# Transcription regulator protein BACH2 (Bach2) in Mus musculus [P97303]

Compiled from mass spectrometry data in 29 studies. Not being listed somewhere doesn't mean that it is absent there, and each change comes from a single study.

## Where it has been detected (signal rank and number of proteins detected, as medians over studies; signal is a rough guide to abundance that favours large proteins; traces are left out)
activated CD4+ T cells: no. 1100 of 4600 (2 studies, 1000 to 1200)
bone marrow pro/pre-B cells: no. 1100 of 4200 (1 study)
lymph node T cells: no. 1700 of 7000 (1 study)
Th2 cells: no. 1800 of 7200 (1 study)
Th17 cells: no. 1600 of 4600 (2 studies, 1200 to 2000)
B cells: no. 2600 of 6800 (2 studies, 2500 to 2700)
mini-oocytes: no. 2500 of 6000 (1 study)
activated splenocytes: no. 2300 of 5000 (1 study)
spleen B cells: no. 2600 of 5900 (2 studies, 2000 to 3100)
CD8+ T cells: no. 3500 of 6900 (6 studies, 1900 to 4900)
activated B cells: no. 4000 of 7800 (2 studies, 3600 to 4300)
cortical neurons (Mus musculus with West Nile virus): no. 3200 of 4800 (1 study)
spleen: no. 4400 of 8800 (2 studies, 3100 to 5700)
CD4+ T cells: no. 4600 of 7200 (4 studies, 2200 to 5000)

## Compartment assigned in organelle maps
nucleus, including nuclear pore complex: cortical neurons

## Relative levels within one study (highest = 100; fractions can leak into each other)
fractions of neural stem cells: nucleus 100, whole 46, cytosol 41

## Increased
TLR9 ligand added vs none, in wild-type B cells stimulated with anti-IgM and anti-CD40 — splenic CD23+ B cells from mice, purified and stimulated in vitro — 1.8× (n=4)
TLR9 ligand added vs none, in Rock1 knockout B cells stimulated with anti-IgM and anti-CD40 — splenic CD23+ B cells from mice, purified and stimulated in vitro — 1.7× (n=4)
CD3/CD28 stimulation for 48 h vs not stimulated, Foxk1 knockout — CD8+ T cells from wild-type mice — 1.7× (n=4)

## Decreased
LPS + IL-4 stimulation vs naive — primary B cells from mouse lymph nodes, activated in culture — 2.5× (n=3)
activated vs naive — primary B cells from mouse lymph nodes — 2.2× (n=3)
LPS and IL-4 (24 h) vs naive — CD19+ B cells sorted from lymph nodes of adult C57BL/6 mice — 2.1× (n=3)
anti-CD40 (40 h) vs naive — B cells purified from lymph nodes of adult C57BL/6 mice — 1.5× (n=3)
leukemia with heterozygous mutant IL7R vs control pro/pre-B cells — sorted CD45-intermediate B220-intermediate IgM-negative pro- and pre-B cell precursors from bone marrow of mice — 3.6× (n=3)
leukemia with homozygous mutant IL7R vs control pro/pre-B cells — sorted CD45-intermediate B220-intermediate IgM-negative pro- and pre-B cell precursors from bone marrow of mice — 7.6× (n=3)
CD3/CD28 activation for 48 h vs non-stimulated, empty vector — primary CD4+ T cells from mice transduced with an empty vector — 1.8× (n=4)
PD184352 (2 uM) vs no inhibitor, both GP33-stimulated for 24 h — CD8 T cells sorted from lymph nodes of P14 TCR-transgenic mice after in vitro peptide stimulation — 1.5× (n=3)

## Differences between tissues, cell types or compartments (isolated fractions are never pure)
nucleus vs whole cell input — mouse neural stem cells — 2.2× higher (n=4)
nucleus vs cytosol — mouse neural stem cells — 2.4× higher (n=4)

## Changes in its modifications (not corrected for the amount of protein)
S509 phosphorylation (P97303): 72 h of epiblast-like cell induction vs untreated — mouse embryonic stem cells (E14TG2a) differentiated towards epiblast-like cells — 2.7× lower (n=4)